## Bacteroides thetaiotaomicron BT_1332 Pyridoxal phosphate homeostasis protein (PLP homeostasis protein)

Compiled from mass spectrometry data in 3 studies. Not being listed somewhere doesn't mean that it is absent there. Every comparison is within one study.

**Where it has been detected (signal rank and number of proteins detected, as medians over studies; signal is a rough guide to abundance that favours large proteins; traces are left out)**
  cultured cells	#1300 of 2100 (2 studies, 1200 to 1400)
  cultured cells (Bacteroides thetaiotaomicron with Agathobacter rectalis)	#1300 of 2000 (1 study)

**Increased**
  Bacteroides thetaiotaomicron VPI-5482 cultures in minimal medium; egg-white protein vs glucose as sole carbon source: 5.7× (n=3)
  Bacteroides thetaiotaomicron VPI-5482 cultures in minimal medium; mucin vs glucose as sole carbon source: 5.9× (n=3)
  Bacteroides thetaiotaomicron VPI-5482 cultures in minimal medium; soy protein vs glucose as sole carbon source: 4.6× (n=3)
  Bacteroides thetaiotaomicron VPI-5482 cultures in minimal medium; egg-white protein vs yeast protein as sole carbon source: 3.7× (n=4)
  whole cells of Bacteroides thetaiotaomicron VPI-5482; BT1221 (G6PDH) deletion vs wild type: 2.1× (n=6)
  whole cells of Bacteroides thetaiotaomicron VPI-5482; rokA (glucokinase) deletion vs wild type: 1.6× (n=5)